Glycine max 33 kDa subunit of oxygen evolving system of photosystem II (LOC100798485) [C6TC92]

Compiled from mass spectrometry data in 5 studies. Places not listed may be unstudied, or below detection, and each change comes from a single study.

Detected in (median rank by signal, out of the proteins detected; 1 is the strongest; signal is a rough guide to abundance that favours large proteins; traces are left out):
leaf (Glycine max with Tetranychus urticae); no. 18 of 840 (1 study)
leaf; no. 160 of 1800 (4 studies, 17 to 320)
root; no. 2200 of 5500 (1 study)